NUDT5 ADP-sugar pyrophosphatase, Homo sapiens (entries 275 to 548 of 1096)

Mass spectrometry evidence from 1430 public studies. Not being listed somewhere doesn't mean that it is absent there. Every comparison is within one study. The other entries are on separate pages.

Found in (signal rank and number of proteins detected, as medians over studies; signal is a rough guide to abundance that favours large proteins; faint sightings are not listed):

- activated CD4+ T cells: no. 760 of 3400 (1 study)
- imBMEP-A cells: no. 770 of 3500 (1 study)
- Hep3B2.1-7 cells: no. 1100 of 6600 (1 study)
- SUM159PT cells: no. 970 of 5600 (6 studies, 500 to 2100)
- U-87 MG cells: no. 940 of 5200 (4 studies, 560 to 1100)
- ocular surface: no. 520 of 1600 (1 study)
- RCC4 cells: no. 1000 of 6300 (1 study)
- limbal epithelial stem cells: no. 840 of 4100 (1 study)
- LNCaP-abl cells: no. 570 of 1900 (1 study)
- dermal interstitial fluid: no. 470 of 1300 (1 study)
- BEAS-2B cells: no. 950 of 5100 (2 studies, 460 to 1400)
- LNCaP cells: no. 1000 of 6100 (6 studies, 470 to 1500)
- induced regulatory T cells: no. 780 of 3500 (1 study)
- KM12SM cells: no. 1100 of 6700 (1 study)
- cancer cell lines: no. 1100 of 6900 (2 studies, 850 to 1400)
- CCRF-CEM cells: no. 800 of 3600 (1 study)
- iPSC-derived endothelial cells: no. 1100 of 6700 (1 study)
- liver: no. 910 of 4700 (21 studies, middle half 700 to 1200)
- Huh7 xenograft tumor (Homo sapiens with Mus musculus): no. 880 of 4400 (1 study)
- 293T cells: no. 980 of 5400 (2 studies, 560 to 1400)
- T24 cells: no. 880 of 4400 (4 studies, 820 to 1300)
- OE19 cells: no. 760 of 3200 (1 study)
- trophectoderm stem cells: no. 730 of 3000 (1 study)
- lymph node perfusate: no. 520 of 1500 (1 study)
- pancreatic cancer cells: no. 1100 of 6300 (3 studies, 500 to 1900)
- white matter: no. 810 of 3600 (3 studies, 710 to 1700)
- thymus: no. 740 of 3100 (1 study)
- NCI-H292 cells: no. 610 of 2000 (1 study)
- Ewing sarcoma xenograft tumors (Homo sapiens with Mus musculus): no. 1000 of 5600 (1 study)
- RT-112 cells: no. 690 of 2600 (2 studies, 300 to 1100)
- AML blasts: no. 1000 of 5800 (2 studies, 630 to 1400)
- RMG-1 cells: no. 680 of 2500 (1 study)
- BT-474 cells: no. 1000 of 5800 (4 studies, 800 to 2200)
- WM-266-4 cells: no. 680 of 2500 (1 study)
- nasal epithelium ALI culture: no. 900 of 4300 (1 study)
- HaCaT cells: no. 860 of 3900 (7 studies, 500 to 1100)
- SW480 cells: no. 1100 of 6500 (9 studies, middle half 640 to 2100)
- SNU-423 cells: no. 1100 of 6600 (1 study)
- GAMG cells: no. 1100 of 7000 (2 studies, 1100 to 1200)
- H441 cells: no. 1200 of 7700 (2 studies, 600 to 1800)
- SCaBER cells: no. 1000 of 5400 (1 study)
- H226 cells: no. 780 of 3100 (1 study)
- keratinocytes: no. 880 of 4100 (6 studies, 530 to 1500)
- HPAF-II cells: no. 720 of 2700 (3 studies, 300 to 850)
- monocyte-derived mature dendritic cells: no. 860 of 3900 (1 study)
- urinary bladder: no. 940 of 4600 (1 study)
- liver endothelial cells: no. 1300 of 8400 (1 study)
- iPSC-derived midbrain progenitor cells: no. 1100 of 6700 (1 study)
- lung endothelial cells: no. 1300 of 8500 (1 study)
- IMR-90 cells: no. 1200 of 7500 (1 study)
- KM12C cells: no. 1200 of 6800 (1 study)
- A375 cells: no. 1100 of 5800 (15 studies, middle half 880 to 1200)
- mesangial cells: no. 1200 of 6800 (1 study)
- cartilage chondrocytes: no. 780 of 3100 (1 study)
- MEL202 R625G-DEG cells: no. 1300 of 7900 (1 study)
- NALM-6 cells: no. 1300 of 8100 (1 study)
- NIH:OVCAR-3 cells: no. 990 of 4900 (1 study)
- SK-MEL-147 cells: no. 1300 of 8000 (1 study)
- intestinal epithelial cell monolayers: no. 1100 of 5500 (1 study)
- Huh-7 Lunet cells: no. 740 of 2700 (1 study)
- blood outgrowth endothelial cells: no. 1300 of 8300 (1 study)
- articular chondrocytes: no. 1200 of 7200 (1 study)
- hematopoietic stem cells: no. 840 of 3500 (1 study)
- PC-3 cells: no. 1100 of 5800 (10 studies, middle half 970 to 1200)
- mesenchymal stem cells: no. 1100 of 6300 (3 studies, 900 to 4100)
- brown adipocytes: no. 800 of 3100 (1 study)
- nasal epithelium ALI culture (Homo sapiens with Severe acute respiratory syndrome coronavirus 2): no. 950 of 4300 (1 study)
- hepatic progenitor cells: no. 840 of 3400 (1 study)
- T-ALL cells: no. 1000 of 4800 (2 studies, 820 to 1200)
- OCI-AML3 cells: no. 950 of 4300 (3 studies, 680 to 1100)
- A549-hACE2 cells: no. 1200 of 6700 (1 study)
- OVCAR-3 cells: no. 1200 of 7300 (3 studies, 820 to 3500)
- OKF6/TERT1 cells: no. 930 of 4100 (1 study)
- dermal fibroblasts: no. 1100 of 5300 (10 studies, middle half 980 to 1500)
- mature monocyte-derived dendritic cells: no. 890 of 3800 (1 study)
- Caki-1 cells: no. 680 of 2200 (3 studies, 550 to 1100)
- regulatory T cells: no. 810 of 3100 (1 study)
- medial ganglionic eminence: no. 400 of 760 (1 study)
- anterior lens capsule: no. 1100 of 5500 (1 study)
- brain organoids (Homo sapiens with Oropouche virus): no. 1100 of 5200 (1 study)
- saliva: no. 430 of 890 (2 studies, 290 to 580)
- cortical organoids: no. 1000 of 4800 (5 studies, 510 to 1900)
- EBC-1 cells: no. 1000 of 5000 (2 studies, 680 to 1400)
- substantia nigra: no. 1000 of 4800 (3 studies, 410 to 1700)
- acute myeloid leukemia cells: no. 960 of 4300 (1 study)
- monocyte-derived mature dendritic cells (Homo sapiens with Human alphaherpesvirus 1): no. 920 of 3900 (1 study)
- iPSC-derived retinal pigment epithelium: no. 1300 of 7600 (1 study)
- U251 cells: no. 1100 of 5400 (3 studies, 930 to 1500)
- kidney endothelial cells: no. 1400 of 8500 (1 study)
- pericytes (Homo sapiens with Human immunodeficiency virus 1 with Severe acute respiratory syndrome coronavirus 2): no. 1200 of 6500 (1 study)
- mature monocyte-derived dendritic cells (Homo sapiens with human herpesvirus 1): no. 910 of 3800 (1 study)
- ERα-CALUX cells: no. 1000 of 4700 (1 study)
- SKM-1 cells: no. 1100 of 6000 (1 study)
- RD cells (Homo sapiens with Enterovirus A71): no. 760 of 2600 (1 study)
- A549-hACE2 cells (Homo sapiens with Severe acute respiratory syndrome coronavirus 2): no. 1200 of 6700 (1 study)
- LM3 cells: no. 1100 of 5300 (1 study)
- JJN-3 cells: no. 1400 of 8400 (1 study)
- mature monocyte-derived dendritic cells (Homo sapiens with human herpesvirus 2): no. 920 of 3800 (1 study)
- lateral ganglionic eminence: no. 420 of 770 (1 study)
- A1847 cells: no. 990 of 4400 (1 study)
- LS1034 cells: no. 1300 of 7900 (1 study)
- umbilical cord blood: no. 700 of 2200 (1 study)
- lymphoblastoid cells: no. 900 of 3600 (2 studies, 620 to 1200)
- monocyte-derived mature dendritic cells (Homo sapiens with Human alphaherpesvirus 2): no. 930 of 3900 (1 study)
- TT cells: no. 1400 of 8100 (1 study)
- SIG-M5 cells: no. 1100 of 5800 (1 study)
- kidney organoids: no. 930 of 3800 (2 studies, 890 to 980)
- trophoblast stem cells: no. 1100 of 5200 (2 studies, 1000 to 1200)
- HepAD38 cells: no. 1000 of 4400 (1 study)
- seminal plasma: no. 420 of 780 (1 study)
- uterine fluid: no. 740 of 2400 (1 study)
- aortic valve: no. 930 of 3800 (1 study)
- iPSC-derived cardiomyocytes: no. 1000 of 4600 (8 studies, middle half 690 to 1300)
- low-grade serous ovarian carcinoma cell lines: no. 1100 of 5500 (1 study)
- HUVEC-CS cells: no. 1200 of 5900 (1 study)
- hTERT RPE-1 cells: no. 1300 of 7100 (3 studies, 920 to 2500)
- aortic endothelial cells: no. 1200 of 6100 (2 studies)
- Huh7 cells: no. 1300 of 7200 (11 studies, middle half 860 to 2000)
- HCA2 fibroblasts: no. 680 of 2000 (1 study)
- CFPAC-1 cells: no. 720 of 2200 (2 studies, 710 to 740)
- BT-20 cells: no. 1200 of 6000 (2 studies, 530 to 1900)
- MM6 cells: no. 1200 of 5900 (1 study)
- vertebral bone marrow: no. 430 of 760 (1 study)
- umbilical vein endothelial cells: no. 1000 of 4100 (6 studies, 720 to 1800)
- metastatic pancreatic ductal adenocarcinoma tumor: no. 1300 of 7000 (1 study)
- fibroblasts (Homo sapiens with Murine respirovirus): no. 1300 of 7300 (1 study)
- HepaRG cells: no. 730 of 2200 (3 studies, 460 to 1200)
- QH cells: no. 920 of 3500 (1 study)
- dental pulp stem cells: no. 1000 of 4400 (1 study)
- MCF7 and T47D cells: no. 1300 of 7400 (1 study)
- pericytes (Homo sapiens with Severe acute respiratory syndrome coronavirus 2): no. 1300 of 6500 (1 study)
- AGS cells: no. 1100 of 5300 (3 studies, 1100 to 1300)
- 2102Ep cells: no. 880 of 3200 (1 study)
- Calu-3 cells (Homo sapiens with Severe acute respiratory syndrome coronavirus 2): no. 1300 of 7400 (4 studies, 900 to 2600)
- tear fluid and conjunctival cells: no. 520 of 1100 (1 study)
- myoblasts: no. 810 of 2700 (2 studies, 660 to 970)
- RPTEC/TERT1 cells: no. 910 of 3300 (2 studies, 800 to 1000)
- pancreatic duct-like organoids: no. 1100 of 5200 (2 studies, 980 to 1300)
- MOLT-4 cells: no. 1200 of 5600 (2 studies, 1000 to 1300)
- pluripotent stem cell-derived neurons: no. 1000 of 4100 (1 study)
- Hs68 cells: no. 540 of 1200 (1 study)
- stem cell-derived cerebral organoids: no. 1200 of 5600 (1 study)
- HK-2 cells: no. 1100 of 4600 (2 studies, 860 to 1300)
- HFFF-TERT fibroblasts (Homo sapiens with Human betaherpesvirus 5): no. 1300 of 7000 (2 studies, 640 to 2000)
- RPE1 cells: no. 870 of 3000 (5 studies, 790 to 1100)
- 293T cells (Homo sapiens with Severe acute respiratory syndrome coronavirus 2): no. 1400 of 7600 (1 study)
- NCM460 cells: no. 580 of 1300 (1 study)
- coronary artery endothelial cells: no. 990 of 3900 (4 studies, 410 to 1100)
- endometrial stromal cells: no. 560 of 1300 (1 study)
- HCT-15 cells: no. 1200 of 5900 (2 studies, 1000 to 1400)
- Caco-2 cells (Homo sapiens with Severe acute respiratory syndrome coronavirus 2): no. 1100 of 5100 (4 studies, 360 to 2400)
- cardiac fibroblasts: no. 900 of 3200 (2 studies, 870 to 930)
- stem cell-derived islets: no. 1100 of 4700 (1 study)
- NCI-H1975 cells: no. 1200 of 5500 (2 studies, 830 to 1500)
- CD34+ hematopoietic stem/progenitor cells: no. 1300 of 7000 (1 study)
- MUTZ-3 cells: no. 1000 of 4200 (1 study)
- lung microvascular endothelial cells: no. 1100 of 4600 (1 study)
- alveolar type 2 epithelial cells: no. 820 of 2600 (1 study)
- PANC-1 and stellate cell co-culture: no. 750 of 2200 (1 study)
- endometrium: no. 1000 of 4000 (1 study)
- kidney tubular epithelial cells: no. 1500 of 9200 (1 study)
- MCF10A cells: no. 1100 of 4500 (10 studies, middle half 760 to 1200)
- HPNE cells: no. 1100 of 4900 (1 study)
- H292 cells: no. 660 of 1700 (1 study)
- HL-60 cells: no. 1100 of 4600 (6 studies, 490 to 2000)
- CD4+CCR6+ T cells: no. 1100 of 5000 (1 study)
- jejunal mucosa: no. 1300 of 6400 (1 study)
- gastric tumor tissue: no. 630 of 1500 (1 study)
- skin: no. 870 of 2900 (11 studies, middle half 500 to 1100)
- lung adenocarcinoma cells: no. 1400 of 7100 (2 studies, 700 to 2000)
- HCCLM3 cells: no. 1200 of 5800 (1 study)
- testicular peritubular cells: no. 820 of 2600 (2 studies, 730 to 920)
- 92-1 cells: no. 880 of 2900 (1 study)
- KMS-34 cells: no. 1100 of 4700 (1 study)
- prostate tumor orthograft (Homo sapiens with Mus musculus): no. 890 of 3000 (1 study)
- synovial membrane: no. 1400 of 7000 (1 study)
- teratoma: no. 950 of 3400 (1 study)
- U937 cells: no. 1200 of 5400 (6 studies, 170 to 1300)
- SK-N-SH cells (Homo sapiens with West Nile virus): no. 920 of 3200 (1 study)
- cytotrophoblast progenitor cells: no. 890 of 2900 (1 study)
- dermal microvascular endothelial cells: no. 1300 of 6700 (2 studies, 1100 to 1600)
- pluripotent stem cells: no. 1200 of 5600 (1 study)
- C-28/I2 cells: no. 1000 of 3800 (1 study)
- BxPC-3 cells: no. 800 of 2400 (1 study)
- LPS141 cells: no. 1300 of 6600 (1 study)
- naive B cells: no. 950 of 3300 (2 studies, 710 to 1200)
- ovarian tumor: no. 1400 of 7300 (3 studies, 980 to 1500)
- bone marrow mesenchymal progenitor cells: no. 980 of 3500 (1 study)
- iPSC-derived podocytes: no. 970 of 3400 (1 study)
- vertebra: no. 1300 of 5700 (1 study)
- bone marrow: no. 1000 of 3800 (2 studies, 710 to 1400)
- THP-1 cells: no. 1100 of 4600 (18 studies, middle half 740 to 1600)
- UM-UC-3 cells: no. 1100 of 4100 (2 studies, 770 to 1400)
- RERF-LC-KJ cells: no. 960 of 3300 (1 study)
- liver spheroids: no. 1300 of 5900 (1 study)
- P12-ICHIKAWA cells: no. 970 of 3300 (1 study)
- UPMM2 cells: no. 920 of 3000 (1 study)
- SQ20B cells: no. 960 of 3200 (1 study)
- enteroids: no. 1300 of 6300 (1 study)
- small airway: no. 870 of 2600 (1 study)
- adipocytes: no. 1000 of 3700 (2 studies, 870 to 1200)
- CD8+ T cells: no. 820 of 2400 (4 studies, 470 to 1000)
- HFF-1 cells: no. 1200 of 4700 (4 studies, 850 to 1400)
- T2 cells: no. 1200 of 4700 (1 study)
- SW480 and SW620 cells: no. 1000 of 3700 (1 study)
- GP2d cells: no. 1300 of 6200 (1 study)
- naive T cells: no. 1300 of 5400 (1 study)
- GSC456 glioblastoma stem cells: no. 1400 of 7000 (1 study)
- ReN-derived astrocytes: no. 830 of 2300 (1 study)
- SCC61 cells: no. 990 of 3300 (1 study)
- meningioma: no. 800 of 2100 (1 study)
- luminal progenitor cells: no. 1300 of 5800 (1 study)
- KGN cells: no. 1100 of 4100 (3 studies, 680 to 1200)
- UMRC-2 cells: no. 850 of 2400 (1 study)
- coronary artery smooth muscle cells: no. 1000 of 3600 (2 studies, 900 to 1200)
- BJ-5ta cells: no. 1400 of 6400 (1 study)
- SCC13 cells: no. 1100 of 4400 (1 study)
- SK-N-SH cells (Homo sapiens with Japanese encephalitis virus): no. 980 of 3200 (1 study)
- HLE-B3 cells: no. 1200 of 4600 (1 study)
- Huh7 cells (Homo sapiens with Severe acute respiratory syndrome coronavirus 2): no. 1300 of 5900 (2 studies, 480 to 2200)
- Capan-2 cells: no. 860 of 2400 (3 studies, 560 to 910)
- Hs 766T cells: no. 860 of 2400 (2 studies, 780 to 940)
- inner limiting membrane: no. 460 of 670 (1 study)
- iPSC-derived neurons: no. 1400 of 6800 (6 studies, 480 to 2000)
- DKFZ-BT40 cells: no. 1300 of 5600 (1 study)
- internal thoracic artery endothelial cells: no. 970 of 3000 (1 study)
- bone marrow reticulocytes: no. 740 of 1700 (1 study)
- hESC-derived organoids: no. 1500 of 7200 (1 study)
- pancreatic β-like cell spheroids: no. 860 of 2400 (1 study)
- iPS cells: no. 1000 of 3400 (5 studies, 740 to 1200)
- MelJuSo cells: no. 1300 of 5000 (2 studies, 1000 to 1500)
- fibroblasts: no. 1300 of 5700 (6 studies, 1200 to 2400)
- glioblastoma stem cells: no. 1000 of 3400 (1 study)
- SeAx cells: no. 1100 of 3500 (1 study)
- 786-O cells: no. 720 of 1600 (3 studies, 39 to 750)
- PL-21 cells: no. 1400 of 5700 (1 study)
- JHOC-5 cells: no. 1500 of 6900 (2 studies, 1200 to 1800)
- myoblasts (Homo sapiens with Zika virus): no. 1000 of 3300 (1 study)
- nasal mucosa: no. 1100 of 4000 (1 study)
- bone marrow stromal cells: no. 950 of 2800 (2 studies, 920 to 990)
- WPMY-1 cells: no. 990 of 3100 (1 study)
- melanoma: no. 1500 of 7300 (3 studies, 1300 to 1800)
- macrophages: no. 1100 of 3900 (1 study)
- kidney cortex: no. 1200 of 4600 (2 studies)
- K029A cells: no. 1500 of 6600 (1 study)
- NCH82 cells: no. 920 of 2600 (1 study)
- HPAC cells: no. 880 of 2400 (3 studies, 870 to 1000)
- CD8+ CAR-T cells: no. 1400 of 6400 (1 study)
- peripheral blood mononuclear cells: no. 1400 of 5900 (5 studies, 550 to 1600)
- bronchial epithelial cells (Homo sapiens with Severe acute respiratory syndrome-related coronavirus): no. 1300 of 5400 (1 study)
- NCI-H23 cells: no. 1300 of 5400 (2 studies, 660 to 2000)
- Mono-Mac-6 cells: no. 1400 of 6000 (1 study)
- bronchial epithelial cells (Homo sapiens with Severe acute respiratory syndrome coronavirus 2): no. 1300 of 5400 (1 study)
- bone marrow mesenchymal stem cells: no. 1400 of 5500 (2 studies, 1200 to 1500)
- iPSC-derived neuronal cells: no. 1600 of 7600 (1 study)
- reticulocytes: no. 620 of 1200 (1 study)
- AML cells: no. 1400 of 5800 (4 studies, 580 to 2000)
- intermediate monocytes: no. 1200 of 4100 (1 study)
- placenta barrier model: no. 1500 of 7000 (1 study)
- pericytes: no. 1500 of 6500 (1 study)
- RC-K8 cells: no. 1600 of 7800 (1 study)
- MO3.13 cells: no. 930 of 2600 (2 studies, 650 to 1200)
- conventional CD4+ T cells: no. 1000 of 3000 (1 study)
- gastric cancer cell lines: no. 1600 of 7500 (1 study)
- glioma stem cells: no. 1600 of 7000 (3 studies, 520 to 2100)
- SUIT-2 cells: no. 890 of 2300 (2 studies, 880 to 900)
- breast: no. 1200 of 4200 (4 studies, 1000 to 1400)
- CD3+ T cells: no. 1000 of 3100 (1 study)
- Huh7 cells (Homo sapiens with Poliovirus): no. 790 of 1800 (1 study)
- air-liquid interface bronchial epithelial cultures (Homo sapiens with Rhinovirus C): no. 820 of 1900 (1 study)
- H1944 cells: no. 970 of 2700 (1 study)
- Ewing sarcoma cells: no. 1600 of 7300 (1 study)
- H1688 cells: no. 870 of 2200 (1 study)
- SK-HEP-1 cells: no. 1100 of 3600 (1 study)